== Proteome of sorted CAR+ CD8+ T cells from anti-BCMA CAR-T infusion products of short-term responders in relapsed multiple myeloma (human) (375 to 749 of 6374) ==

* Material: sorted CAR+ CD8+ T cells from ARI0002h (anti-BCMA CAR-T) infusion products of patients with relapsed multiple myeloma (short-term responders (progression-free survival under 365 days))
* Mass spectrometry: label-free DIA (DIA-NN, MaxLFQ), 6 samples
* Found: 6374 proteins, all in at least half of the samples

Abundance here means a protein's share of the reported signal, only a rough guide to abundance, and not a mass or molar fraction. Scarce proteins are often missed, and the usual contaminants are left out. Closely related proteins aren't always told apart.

ACLY (ATP-citrate synthase) [P53396]: 0.051%; NDUFA4 (Cytochrome c oxidase subunit NDUFA4) [O00483]: 0.051%; COPA (Coatomer subunit alpha) [P53621]: 0.051%; EIF2S1 (Eukaryotic translation initiation factor 2 subunit 1) [P05198]: 0.051%; IMMT (MICOS complex subunit MIC60) [Q16891]: 0.051%; NACA (Nascent polypeptide-associated complex subunit alpha, muscle-specific form) [E9PAV3]: 0.051%; DHX15 (ATP-dependent RNA helicase DHX15) [O43143]: 0.051%; OSTF1 (Osteoclast-stimulating factor 1) [Q92882]: 0.051%; ACADVL (Very long-chain specific acyl-CoA dehydrogenase, mitochondrial) [P49748]: 0.051%; NHERF1 (Na(+)/H(+) exchange regulatory cofactor NHE-RF1) [O14745]: 0.05%; TLN1 (Talin-1) [Q9Y490]: 0.05%; ACAT2 (Acetyl-CoA acetyltransferase, cytosolic) [Q9BWD1]: 0.05%; EIF4A3 (Eukaryotic initiation factor 4A-III) [P38919]: 0.05%; PEBP1 (Phosphatidylethanolamine-binding protein 1) [P30086]: 0.05%; SAR1A (Small COPII coat GTPase SAR1A) [Q9NR31]: 0.05%; MTDH (Protein LYRIC) [Q86UE4]: 0.049%; LMNB2 (Lamin-B2) [Q03252]: 0.049%; ACAA2 (3-ketoacyl-CoA thiolase, mitochondrial) [P42765]: 0.049%; IFI16 (Gamma-interferon-inducible protein 16) [Q16666]: 0.049%; MCM2 (DNA replication licensing factor MCM2) [P49736]: 0.049%; SF3B2 (Splicing factor 3B subunit 2) [Q13435]: 0.049%; DNMT1 (DNA (cytosine-5)-methyltransferase 1) [P26358]: 0.049%; PSMA4 (Proteasome subunit alpha type-4) [P25789]: 0.049%; GMFG (Glia maturation factor gamma) [O60234]: 0.049%; HLA-DQB1 (HLA class II histocompatibility antigen, DQ beta 1 chain) [P01920]: 0.049%; U2AF1 (Splicing factor U2AF 35 kDa subunit) [Q01081]: 0.049%.
ATP5MG (ATP synthase F(0) complex subunit g, mitochondrial) [O75964]: 0.048%; FDFT1 (Squalene synthase) [P37268]: 0.048%; RPL18A (Large ribosomal subunit protein eL20) [Q02543]: 0.048%; HMGN2 (Non-histone chromosomal protein HMG-17) [P05204]: 0.048%; GLUD1 (Glutamate dehydrogenase 1, mitochondrial) [P00367]: 0.048%; ILF2 (Interleukin enhancer-binding factor 2) [Q12905]: 0.048%; UBE2V1 (Ubiquitin-conjugating enzyme E2 variant 1) [Q13404]: 0.048%; MTA2 (Metastasis-associated protein MTA2) [O94776]: 0.048%; DARS1 (Aspartate--tRNA ligase, cytoplasmic) [P14868]: 0.048%; ILF3 (Interleukin enhancer-binding factor 3) [Q12906]: 0.048%; HADHB (Trifunctional enzyme subunit beta, mitochondrial) [P55084]: 0.048%; MCM6 (DNA replication licensing factor MCM6) [Q14566]: 0.048%; CRIP1 (Cysteine-rich protein 1) [P50238]: 0.047%; SUN2 (SUN domain-containing protein 2) [Q9UH99]: 0.047%; DDX21 (Nucleolar RNA helicase 2) [Q9NR30]: 0.047%; APRT (Adenine phosphoribosyltransferase) [P07741]: 0.047%; PSMB4 (Proteasome subunit beta type-4) [P28070]: 0.047%; ADRM1 (Proteasomal ubiquitin receptor ADRM1) [Q16186]: 0.047%; SLC25A1 (Tricarboxylate transport protein, mitochondrial) [P53007]: 0.047%; SPCS2 (Signal peptidase complex subunit 2) [Q15005]: 0.047%; SRI (Sorcin) [P30626]: 0.046%; YWHAE (14-3-3 protein epsilon) [P62258]: 0.046%; LAMP2 (Lysosome-associated membrane glycoprotein 2) [P13473]: 0.046%; RNF213 (E3 ubiquitin-protein ligase RNF213) [Q63HN8]: 0.046%; ETHE1 (Persulfide dioxygenase ETHE1, mitochondrial) [O95571]: 0.046%; PRPF19 (Pre-mRNA-processing factor 19) [Q9UMS4]: 0.046%.
PHGDH (D-3-phosphoglycerate dehydrogenase) [O43175]: 0.046%; DHCR24 (Delta(24)-sterol reductase) [Q15392]: 0.046%; RECQL (ATP-dependent DNA helicase Q1) [P46063]: 0.045%; LMAN2 (Vesicular integral-membrane protein VIP36) [Q12907]: 0.045%; SNRNP70 (U1 small nuclear ribonucleoprotein 70 kDa) [P08621]: 0.045%; RPS17 (Small ribosomal subunit protein eS17) [P08708]: 0.045%; CD47 (Leukocyte surface antigen CD47) [Q08722]: 0.045%; ITGAL (Integrin alpha-L) [P20701]: 0.045%; RBM39 (RNA-binding protein 39) [Q14498]: 0.045%; CD247 (T-cell surface glycoprotein CD3 zeta chain) [P20963]: 0.045%; STT3B (Dolichyl-diphosphooligosaccharide--protein glycosyltransferase subunit STT3B) [Q8TCJ2]: 0.044%; EEF1D (Elongation factor 1-delta) [P29692]: 0.044%; SLC3A2 (Amino acid transporter heavy chain SLC3A2) [P08195]: 0.044%; YWHAG (14-3-3 protein gamma) [P61981]: 0.044%; TOMM22 (Mitochondrial import receptor subunit TOM22 homolog) [Q9NS69]: 0.044%; ANXA11 (Annexin A11) [P50995]: 0.044%; SEPTIN9 (Septin-9) [Q9UHD8]: 0.044%; NUP210 (Nuclear pore membrane glycoprotein 210) [Q8TEM1]: 0.044%; LRPPRC (Leucine-rich PPR motif-containing protein, mitochondrial) [P42704]: 0.044%; ATP2A2 (Sarcoplasmic/endoplasmic reticulum calcium ATPase 2) [P16615]: 0.044%; FERMT3 (Fermitin family homolog 3) [Q86UX7]: 0.043%; ATP5PO (ATP synthase peripheral stalk subunit OSCP, mitochondrial) [P48047]: 0.043%; BSG (Basigin) [P35613]: 0.043%; HNRNPDL (Heterogeneous nuclear ribonucleoprotein D-like) [O14979]: 0.043%; BAX (Apoptosis regulator BAX) [Q07812]: 0.043%; PLEC (Plectin) [Q15149]: 0.043%.
CAPNS1 (Calpain small subunit 1) [P04632]: 0.043%; MPDU1 (Mannose-P-dolichol utilization defect 1 protein) [O75352]: 0.043%; RANBP1 (Ran-specific GTPase-activating protein) [P43487]: 0.043%; GBP5 (Guanylate-binding protein 5) [Q96PP8]: 0.043%; SARNP (SAP domain-containing ribonucleoprotein) [P82979]: 0.043%; TAP2 (Antigen peptide transporter 2) [Q03519]: 0.042%; MAT2A (S-adenosylmethionine synthase isoform type-2) [P31153]: 0.042%; FUS (RNA-binding protein FUS) [P35637]: 0.042%; MCM4 (DNA replication licensing factor MCM4) [P33991]: 0.042%; PSMB3 (Proteasome subunit beta type-3) [P49720]: 0.042%; RAB5C (Ras-related protein Rab-5C) [P51148]: 0.042%; PPP1CA (Serine/threonine-protein phosphatase PP1-alpha catalytic subunit) [P62136]: 0.042%; SEC22B (Vesicle-trafficking protein SEC22b) [O75396]: 0.042%; CSK (Tyrosine-protein kinase CSK) [P41240]: 0.042%; MCM7 (DNA replication licensing factor MCM7) [P33993]: 0.042%; HADHA (Trifunctional enzyme subunit alpha, mitochondrial) [P40939]: 0.041%; PTGES3 (Prostaglandin E synthase 3) [Q15185]: 0.041%; DHX8 (ATP-dependent RNA helicase DHX8) [Q14562]: 0.041%; COPB2 (Coatomer subunit beta') [P35606]: 0.041%; GLS (Glutaminase kidney isoform, mitochondrial) [O94925]: 0.041%; GRAP2 (GRB2-related adapter protein 2) [O75791]: 0.041%; ERO1A (ERO1-like protein alpha) [Q96HE7]: 0.041%; LCP2 (Lymphocyte cytosolic protein 2) [Q13094]: 0.041%; PRKDC (DNA-dependent protein kinase catalytic subunit) [P78527]: 0.041%; DAD1 (Dolichyl-diphosphooligosaccharide--protein glycosyltransferase subunit DAD1) [P61803]: 0.041%; BANF1 (Barrier-to-autointegration factor) [O75531]: 0.041%.
TRAP1 (Heat shock protein 75 kDa, mitochondrial) [Q12931]: 0.04%; ATIC (Bifunctional purine biosynthesis protein ATIC) [P31939]: 0.04%; UBE2D3 (Ubiquitin-conjugating enzyme E2 D3) [P61077]: 0.04%; HNRNPAB (Heterogeneous nuclear ribonucleoprotein A/B) [Q99729]: 0.04%; CBFB (Core-binding factor subunit beta) [Q13951]: 0.04%; SEC11A (Signal peptidase complex catalytic subunit SEC11A) [P67812]: 0.04%; GNAI3 (Guanine nucleotide-binding protein G(i) subunit alpha-3) [P08754]: 0.04%; SRP68 (Signal recognition particle subunit SRP68) [Q9UHB9]: 0.04%; NOP56 (Nucleolar protein 56) [O00567]: 0.04%; EIF4H (Eukaryotic translation initiation factor 4H) [Q15056]: 0.04%; CPOX (Oxygen-dependent coproporphyrinogen-III oxidase, mitochondrial) [P36551]: 0.04%; NUP93 (Nuclear pore complex protein Nup93) [Q8N1F7]: 0.04%; ALYREF (THO complex subunit 4) [Q86V81]: 0.04%; SSBP1 (Single-stranded DNA-binding protein, mitochondrial) [Q04837]: 0.04%; COX5B (Cytochrome c oxidase subunit 5B, mitochondrial) [P10606]: 0.04%; NUDC (Nuclear migration protein nudC) [Q9Y266]: 0.04%; NAP1L4 (Nucleosome assembly protein 1-like 4) [Q99733]: 0.039%; EIF3E (Eukaryotic translation initiation factor 3 subunit E) [P60228]: 0.039%; SUGT1 (Protein SGT1 homolog) [Q9Y2Z0]: 0.039%; STRBP (Spermatid perinuclear RNA-binding protein) [Q96SI9]: 0.039%; SNRPA (U1 small nuclear ribonucleoprotein A) [P09012]: 0.039%; FKBP4 (Peptidyl-prolyl cis-trans isomerase FKBP4) [Q02790]: 0.039%; DLST (Dihydrolipoyllysine-residue succinyltransferase component of 2-oxoglutarate dehydrogenase complex, mitochondrial) [P36957]: 0.039%; UTP3 (Something about silencing protein 10) [Q9NQZ2]: 0.039%; PPA1 (Inorganic pyrophosphatase) [Q15181]: 0.039%; TPM3 (Tropomyosin alpha-3 chain) [P06753]: 0.039%.
HCLS1 (Hematopoietic lineage cell-specific protein) [P14317]: 0.039%; SRP14 (Signal recognition particle 14 kDa protein) [P37108]: 0.038%; HSD17B10 (3-hydroxyacyl-CoA dehydrogenase type-2) [Q99714]: 0.038%; CD53 (Leukocyte surface antigen CD53) [P19397]: 0.038%; SEPTIN6 (Septin-6) [Q14141]: 0.038%; NASP (Nuclear autoantigenic sperm protein) [P49321]: 0.038%; DDX17 (Probable ATP-dependent RNA helicase DDX17) [Q92841]: 0.038%; NDUFS3 (NADH dehydrogenase [ubiquinone] iron-sulfur protein 3, mitochondrial) [O75489]: 0.038%; UGP2 (UTP--glucose-1-phosphate uridylyltransferase) [Q16851]: 0.038%; MKI67 (Proliferation marker protein Ki-67) [P46013]: 0.038%; BCLAF1 (Bcl-2-associated transcription factor 1) [Q9NYF8]: 0.038%; SNRPB (Small nuclear ribonucleoprotein-associated proteins B and B') [P14678]: 0.037%; SUPT16H (FACT complex subunit SPT16) [Q9Y5B9]: 0.037%; ATP5PB (ATP synthase peripheral stalk subunit b, mitochondrial) [P24539]: 0.037%; ARF3/ARF1 (ADP-ribosylation factor 3) [P61204]: 0.037%; PRPF8 (Pre-mRNA-processing-splicing factor 8) [Q6P2Q9]: 0.037%; LASP1 (LIM and SH3 domain protein 1) [Q14847]: 0.037%; TOMM6 (Mitochondrial import receptor subunit TOM6 homolog) [Q96B49]: 0.037%; LGALS3BP (Galectin-3-binding protein) [Q08380]: 0.037%; GSTK1 (Glutathione S-transferase kappa 1) [Q9Y2Q3]: 0.037%; GIMAP4 (GTPase IMAP family member 4) [Q9NUV9]: 0.037%; EEF1B2 (Elongation factor 1-beta) [P24534]: 0.037%; HPRT1 (Hypoxanthine-guanine phosphoribosyltransferase) [P00492]: 0.037%; TMED5 (Transmembrane emp24 domain-containing protein 5) [Q9Y3A6]: 0.037%; EIF5A (Eukaryotic translation initiation factor 5A-1) [P63241]: 0.037%; RTN4 (Reticulon-4) [Q9NQC3]: 0.037%.
POLD1 (DNA polymerase delta catalytic subunit) [P28340]: 0.037%; CAPG (Macrophage-capping protein) [P40121]: 0.036%; MTHFD2 (Bifunctional methylenetetrahydrofolate dehydrogenase/cyclohydrolase, mitochondrial) [P13995]: 0.036%; RPS10 (Small ribosomal subunit protein eS10) [P46783]: 0.036%; COPB1 (Coatomer subunit beta) [P53618]: 0.036%; SAP18 (Histone deacetylase complex subunit SAP18) [O00422]: 0.036%; VASP (Vasodilator-stimulated phosphoprotein) [P50552]: 0.036%; ZNRD2 (Protein ZNRD2) [O60232]: 0.036%; SF3B1 (Splicing factor 3B subunit 1) [O75533]: 0.036%; PSMB2 (Proteasome subunit beta type-2) [P49721]: 0.036%; GBP2 (Guanylate-binding protein 2) [P32456]: 0.036%; CCT5 (T-complex protein 1 subunit epsilon) [P48643]: 0.036%; RASAL3 (RAS protein activator like-3) [Q86YV0]: 0.036%; TOP1 (DNA topoisomerase 1) [P11387]: 0.035%; FMNL1 (Formin-like protein 1) [O95466]: 0.035%; CASP3 (Caspase-3) [P42574]: 0.035%; SSRP1 (FACT complex subunit SSRP1) [Q08945]: 0.035%; ATP5PD (ATP synthase peripheral stalk subunit d, mitochondrial) [O75947]: 0.035%; LAP3 (Cytosol aminopeptidase) [P28838]: 0.035%; TRA2B (Transformer-2 protein homolog beta) [P62995]: 0.035%; DDX3X (ATP-dependent RNA helicase DDX3X) [O00571]: 0.035%; APMAP (Adipocyte plasma membrane-associated protein) [Q9HDC9]: 0.035%; AHSA1 (Activator of 90 kDa heat shock protein ATPase homolog 1) [O95433]: 0.035%; RPL32 (Large ribosomal subunit protein eL32) [P62910]: 0.035%; HSPH1 (Heat shock protein 105 kDa) [Q92598]: 0.035%; SLC2A1 (Solute carrier family 2, facilitated glucose transporter member 1) [P11166]: 0.035%.
SEC61A1 (Protein transport protein Sec61 subunit alpha isoform 1) [P61619]: 0.035%; SMARCA5 (SWI/SNF-related matrix-associated actin-dependent regulator of chromatin subfamily A member 5) [O60264]: 0.035%; DNM2 (Dynamin-2) [P50570]: 0.035%; EDF1 (Endothelial differentiation-related factor 1) [O60869]: 0.035%; CYRIB (CYFIP-related Rac1 interactor B) [Q9NUQ9]: 0.035%; CSE1L (Exportin-2) [P55060]: 0.035%; RBM14 (RNA-binding protein 14) [Q96PK6]: 0.034%; DBI (Acyl-CoA-binding protein) [P07108]: 0.034%; EIF4G1 (Eukaryotic translation initiation factor 4 gamma 1) [Q04637]: 0.034%; G3BP1 (Ras GTPase-activating protein-binding protein 1) [Q13283]: 0.034%; ME2 (NAD-dependent malic enzyme, mitochondrial) [P23368]: 0.034%; DHCR7 (7-dehydrocholesterol reductase) [Q9UBM7]: 0.034%; CTDP1 (RNA polymerase II subunit A C-terminal domain phosphatase) [Q9Y5B0]: 0.034%; RPL24 (Large ribosomal subunit protein eL24) [P83731]: 0.034%; ECH1 (Delta(3,5)-Delta(2,4)-dienoyl-CoA isomerase, mitochondrial) [Q13011]: 0.034%; PRF1 (Perforin-1) [P14222]: 0.034%; EMD (Emerin) [P50402]: 0.034%; CNDP2 (Cytosolic non-specific dipeptidase) [Q96KP4]: 0.034%; ACAT1 (Acetyl-CoA acetyltransferase, mitochondrial) [P24752]: 0.034%; SNRPD1 (Small nuclear ribonucleoprotein Sm D1) [P62314]: 0.034%; RUVBL2 (RuvB-like 2) [Q9Y230]: 0.034%; YARS1 (Tyrosine--tRNA ligase, cytoplasmic) [P54577]: 0.034%; CACYBP (Calcyclin-binding protein) [Q9HB71]: 0.034%; ATP2A3 (Sarcoplasmic/endoplasmic reticulum calcium ATPase 3) [Q93084]: 0.034%; TMED9 (Transmembrane emp24 domain-containing protein 9) [Q9BVK6]: 0.033%; HNRNPUL2 (Heterogeneous nuclear ribonucleoprotein U-like protein 2) [Q1KMD3]: 0.033%.
CD3E (T-cell surface glycoprotein CD3 epsilon chain) [P07766]: 0.033%; RUVBL1 (RuvB-like 1) [Q9Y265]: 0.033%; VDAC3 (Non-selective voltage-gated ion channel VDAC3) [Q9Y277]: 0.033%; SRRM2 (Serine/arginine repetitive matrix protein 2) [Q9UQ35]: 0.033%; AHCY (Adenosylhomocysteinase) [P23526]: 0.033%; ERP44 (Endoplasmic reticulum resident protein 44) [Q9BS26]: 0.033%; GARS1 (Glycine--tRNA ligase) [P41250]: 0.033%; AP2B1 (AP-2 complex subunit beta) [P63010]: 0.032%; CAND1 (Cullin-associated NEDD8-dissociated protein 1) [Q86VP6]: 0.032%; APEX1 (DNA repair nuclease/redox regulator APEX1) [P27695]: 0.032%; STT3A (Dolichyl-diphosphooligosaccharide--protein glycosyltransferase subunit STT3A) [P46977]: 0.032%; EIF3A (Eukaryotic translation initiation factor 3 subunit A) [Q14152]: 0.032%; IMPDH2 (Inosine-5'-monophosphate dehydrogenase 2) [P12268]: 0.032%; HM13 (Signal peptide peptidase) [Q8TCT9]: 0.032%; ARHGEF1 (Rho guanine nucleotide exchange factor 1) [Q92888]: 0.032%; SDHB (Succinate dehydrogenase [ubiquinone] iron-sulfur subunit, mitochondrial) [P21912]: 0.032%; PPP1CB (Serine/threonine-protein phosphatase PP1-beta catalytic subunit) [P62140]: 0.032%; CD99 (CD99 antigen) [P14209]: 0.032%; DECR1 (2,4-dienoyl-CoA reductase [(3E)-enoyl-CoA-producing], mitochondrial) [Q16698]: 0.032%; NDUFV2 (NADH dehydrogenase [ubiquinone] flavoprotein 2, mitochondrial) [P19404]: 0.032%; EIF6 (Eukaryotic translation initiation factor 6) [P56537]: 0.032%; XPNPEP3 (Xaa-Pro aminopeptidase 3) [Q9NQH7]: 0.032%; LSP1 (Lymphocyte-specific protein 1) [P33241]: 0.032%; CAPN1 (Calpain-1 catalytic subunit) [P07384]: 0.032%; RASGRP1 (RAS guanyl-releasing protein 1) [O95267]: 0.031%; MVD (Diphosphomevalonate decarboxylase) [P53602]: 0.031%.
PSMD13 (26S proteasome non-ATPase regulatory subunit 13) [Q9UNM6]: 0.031%; TRIM28 (Transcription intermediary factor 1-beta) [Q13263]: 0.031%; OGDH (2-oxoglutarate dehydrogenase complex component E1) [Q02218]: 0.031%; IDH3A (Isocitrate dehydrogenase [NAD] subunit alpha, mitochondrial) [P50213]: 0.031%; BRAT1 (Integrator complex assembly factor BRAT1) [Q6PJG6]: 0.031%; KARS1 (Lysine--tRNA ligase) [Q15046]: 0.031%; HNRNPA0 (Heterogeneous nuclear ribonucleoprotein A0) [Q13151]: 0.031%; TARS1 (Threonine--tRNA ligase 1, cytoplasmic) [P26639]: 0.031%; PDHA1 (Pyruvate dehydrogenase E1 component subunit alpha, somatic form, mitochondrial) [P08559]: 0.031%; THRAP3 (Thyroid hormone receptor-associated protein 3) [Q9Y2W1]: 0.031%; OXCT1 (Succinyl-CoA:3-ketoacid coenzyme A transferase 1, mitochondrial) [P55809]: 0.031%; PPP2CA (Serine/threonine-protein phosphatase 2A catalytic subunit alpha isoform) [P67775]: 0.031%; RAB8A (Ras-related protein Rab-8A) [P61006]: 0.031%; EPRS1 (Bifunctional glutamate/proline--tRNA ligase) [P07814]: 0.031%; STOML2 (Stomatin-like protein 2, mitochondrial) [Q9UJZ1]: 0.031%; EFTUD2 (116 kDa U5 small nuclear ribonucleoprotein component) [Q15029]: 0.031%; TECR (Very-long-chain enoyl-CoA reductase) [Q9NZ01]: 0.031%; EIF2S3 (Eukaryotic translation initiation factor 2 subunit 3) [P41091]: 0.031%; SACM1L (Phosphatidylinositol-3-phosphatase SAC1) [Q9NTJ5]: 0.031%; DYNC1H1 (Cytoplasmic dynein 1 heavy chain 1) [Q14204]: 0.031%; EXOSC4 (Exosome complex component RRP41) [Q9NPD3]: 0.031%; FDXR (NADPH:adrenodoxin oxidoreductase, mitochondrial) [P22570]: 0.031%; CNN2 (Calponin-2) [Q99439]: 0.031%; EIF3B (Eukaryotic translation initiation factor 3 subunit B) [P55884]: 0.031%; GRB2 (Growth factor receptor-bound protein 2) [P62993]: 0.031%; UBTF (Nucleolar transcription factor 1) [P17480]: 0.031%.
GMPS (GMP synthase [glutamine-hydrolyzing]) [P49915]: 0.031%; ARF6 (ADP-ribosylation factor 6) [P62330]: 0.031%; PRMT1 (Protein arginine N-methyltransferase 1) [Q99873]: 0.031%; UBE2I (SUMO-conjugating enzyme UBC9) [P63279]: 0.031%; API5 (Apoptosis inhibitor 5) [Q9BZZ5]: 0.03%; VAPA (Vesicle-associated membrane protein-associated protein A) [Q9P0L0]: 0.03%; U2AF2 (Splicing factor U2AF 65 kDa subunit) [P26368]: 0.03%; ATP5MF (ATP synthase F(0) complex subunit f, mitochondrial) [P56134]: 0.03%; PPP2R1A (Serine/threonine-protein phosphatase 2A 65 kDa regulatory subunit A alpha isoform) [P30153]: 0.03%; PSIP1 (PC4 and SFRS1-interacting protein) [O75475]: 0.03%; DNAJC9 (DnaJ homolog subfamily C member 9) [Q8WXX5]: 0.03%; ANXA7 (Annexin A7) [P20073]: 0.03%; LSM2 (U6 snRNA-associated Sm-like protein LSm2) [Q9Y333]: 0.03%; PABPN1 (Polyadenylate-binding protein 2) [Q86U42]: 0.03%; GZMK (Granzyme K) [P49863]: 0.03%; TMED10 (Transmembrane emp24 domain-containing protein 10) [P49755]: 0.03%; TIMM29 (Mitochondrial import inner membrane translocase subunit Tim29) [Q9BSF4]: 0.03%; AARS1 (Alanine--tRNA ligase, cytoplasmic) [P49588]: 0.03%; CHCHD3 (MICOS complex subunit MIC19) [Q9NX63]: 0.03%; CD3D (T-cell surface glycoprotein CD3 delta chain) [P04234]: 0.03%; DTYMK (Thymidylate kinase) [P23919]: 0.03%; SARS1 (Serine--tRNA ligase, cytoplasmic) [P49591]: 0.03%; SH3BP1 (SH3 domain-binding protein 1) [Q9Y3L3]: 0.03%; SNRNP200 (U5 small nuclear ribonucleoprotein 200 kDa helicase) [O75643]: 0.03%; SERPINB9 (Serpin B9) [P50453]: 0.029%; COPG1 (Coatomer subunit gamma-1) [Q9Y678]: 0.029%.
SSB (Lupus La protein) [P05455]: 0.029%; PFKP (ATP-dependent 6-phosphofructokinase, platelet type) [Q01813]: 0.029%; SPN (Leukosialin) [P16150]: 0.029%; SLC2A3 (Solute carrier family 2, facilitated glucose transporter member 3) [P11169]: 0.029%; BOLA2 (BolA-like protein 2) [Q9H3K6]: 0.029%; RAB6A (Ras-related protein Rab-6A) [P20340]: 0.029%; EFHD2 (EF-hand domain-containing protein D2) [Q96C19]: 0.029%; AP1B1 (AP-1 complex subunit beta-1) [Q10567]: 0.029%; CD5 (T-cell surface glycoprotein CD5) [P06127]: 0.029%; ZAP70 (Tyrosine-protein kinase ZAP-70) [P43403]: 0.029%; TANGO2 (Transport and Golgi organization protein 2 homolog) [Q6ICL3]: 0.029%; ACO2 (Aconitate hydratase, mitochondrial) [Q99798]: 0.029%; HARS1 (Histidine--tRNA ligase, cytoplasmic) [P12081]: 0.029%; PSMA3 (Proteasome subunit alpha type-3) [P25788]: 0.029%; PSMD8 (26S proteasome non-ATPase regulatory subunit 8) [P48556]: 0.029%; TBCB (Tubulin-folding cofactor B) [Q99426]: 0.029%; TCEA1 (Transcription elongation factor A protein 1) [P23193]: 0.029%; DAZAP1 (DAZ-associated protein 1) [Q96EP5]: 0.029%; RAB8B (Ras-related protein Rab-8B) [Q92930]: 0.029%; CCAR2 (Cell cycle and apoptosis regulator protein 2) [Q8N163]: 0.029%; ARL6IP1 (ADP-ribosylation factor-like protein 6-interacting protein 1) [Q15041]: 0.029%; BUB3 (Mitotic checkpoint protein BUB3) [O43684]: 0.029%; RPL36AL (Ribosomal protein eL42-like) [Q969Q0]: 0.029%; TSPO (Translocator protein) [P30536]: 0.029%; RPL21 (Large ribosomal subunit protein eL21) [P46778]: 0.028%; HSPA4 (Heat shock 70 kDa protein 4) [P34932]: 0.028%.
KHDRBS1 (KH domain-containing, RNA-binding, signal transduction-associated protein 1) [Q07666]: 0.028%; MANF (Mesencephalic astrocyte-derived neurotrophic factor) [P55145]: 0.028%; MAPRE1 (Microtubule-associated protein RP/EB family member 1) [Q15691]: 0.028%; DDX6 (Probable ATP-dependent RNA helicase DDX6) [P26196]: 0.028%; HYOU1 (Hypoxia up-regulated protein 1) [Q9Y4L1]: 0.028%; SF3A3 (Splicing factor 3A subunit 3) [Q12874]: 0.028%; GART (Trifunctional purine biosynthetic protein adenosine-3) [P22102]: 0.028%; USP5 (Ubiquitin carboxyl-terminal hydrolase 5) [P45974]: 0.028%; NAMPT (Nicotinamide phosphoribosyltransferase) [P43490]: 0.028%; CST7 (Cystatin-F) [O76096]: 0.028%; USP7 (Ubiquitin carboxyl-terminal hydrolase 7) [Q93009]: 0.028%; ARL8B (ADP-ribosylation factor-like protein 8B) [Q9NVJ2]: 0.028%; PPP1R7 (Protein phosphatase 1 regulatory subunit 7) [Q15435]: 0.028%; TUT4 (Terminal uridylyltransferase 4) [Q5TAX3]: 0.028%; GNLY (Granulysin) [P22749]: 0.028%; EIF1AY (Eukaryotic translation initiation factor 1A, Y-chromosomal) [O14602]: 0.028%; HINT1 (Adenosine 5'-monophosphoramidase HINT1) [P49773]: 0.028%; BTN3A3 (Butyrophilin subfamily 3 member A3) [O00478]: 0.028%; DOCK2 (Dedicator of cytokinesis protein 2) [Q92608]: 0.028%; RPL37A (Large ribosomal subunit protein eL43) [P61513]: 0.027%; NDUFB11 (NADH dehydrogenase [ubiquinone] 1 beta subcomplex subunit 11, mitochondrial) [Q9NX14]: 0.027%; SNRPA1 (U2 small nuclear ribonucleoprotein A') [P09661]: 0.027%; UQCRC1 (Cytochrome b-c1 complex subunit 1, mitochondrial) [P31930]: 0.027%; PSMC6 (26S proteasome regulatory subunit 10B) [P62333]: 0.027%; FKBP2 (Peptidyl-prolyl cis-trans isomerase FKBP2) [P26885]: 0.027%; EIF2S2 (Eukaryotic translation initiation factor 2 subunit 2) [P20042]: 0.027%.
NAP1L1 (Nucleosome assembly protein 1-like 1) [P55209]: 0.027%; TFAM (Transcription factor A, mitochondrial) [Q00059]: 0.027%; KPNA2 (Importin subunit alpha-1) [P52292]: 0.027%; HLA-DQA1 (HLA class II histocompatibility antigen, DQ alpha 1 chain) [P01909]: 0.027%; ATP5F1D (ATP synthase F(1) complex subunit delta, mitochondrial) [P30049]: 0.027%; PSMB9 (Proteasome subunit beta type-9) [P28065]: 0.027%; SLC25A24 (Mitochondrial adenyl nucleotide antiporter SLC25A24) [Q6NUK1]: 0.027%; SEPTIN7 (Septin-7) [Q16181]: 0.027%; NNT (NAD(P) transhydrogenase, mitochondrial) [Q13423]: 0.027%; HMGCS1 (Hydroxymethylglutaryl-CoA synthase, cytoplasmic) [Q01581]: 0.027%; CDC73 (Parafibromin) [Q6P1J9]: 0.027%; SDHA (Succinate dehydrogenase [ubiquinone] flavoprotein subunit, mitochondrial) [P31040]: 0.027%; MAPK1 (Mitogen-activated protein kinase 1) [P28482]: 0.027%; APEH (Acylamino-acid-releasing enzyme) [P13798]: 0.027%; GRK2 (Beta-adrenergic receptor kinase 1) [P25098]: 0.027%; HMGN1 (Non-histone chromosomal protein HMG-14) [P05114]: 0.026%; TMEM97 (Sigma intracellular receptor 2) [Q5BJF2]: 0.026%; COX5A (Cytochrome c oxidase subunit 5A, mitochondrial) [P20674]: 0.026%; NPEPPS (Puromycin-sensitive aminopeptidase) [P55786]: 0.026%; HLA-DPA1 (HLA class II histocompatibility antigen, DP alpha 1 chain) [P20036]: 0.026%; ACSL4 (Long-chain-fatty-acid--CoA ligase 4) [O60488]: 0.026%; RAB1A (Ras-related protein Rab-1A) [P62820]: 0.026%; RUNX3 (Runt-related transcription factor 3) [Q13761]: 0.026%; ACTR1A (Alpha-centractin) [P61163]: 0.026%; NOP2 (28S rRNA (cytosine(4447)-C(5))-methyltransferase) [P46087]: 0.026%; WAS (Actin nucleation-promoting factor WAS) [P42768]: 0.026%.
EIF3C (Eukaryotic translation initiation factor 3 subunit C) [Q99613]: 0.026%; GIMAP5 (GTPase IMAP family member 5) [Q96F15]: 0.026%; ERAP1 (Endoplasmic reticulum aminopeptidase 1) [Q9NZ08]: 0.026%; PSMC5 (26S proteasome regulatory subunit 8) [P62195]: 0.026%; ARF4 (ADP-ribosylation factor 4) [P18085]: 0.026%; SUMO1 (Small ubiquitin-related modifier 1) [P63165]: 0.026%; WARS1 (Tryptophan--tRNA ligase, cytoplasmic) [P23381]: 0.026%; PSMA5 (Proteasome subunit alpha type-5) [P28066]: 0.026%; FKBP8 (Peptidyl-prolyl cis-trans isomerase FKBP8) [Q14318]: 0.026%; CMPK1 (UMP-CMP kinase) [P30085]: 0.026%; BCAP31 (B-cell receptor-associated protein 31) [P51572]: 0.026%.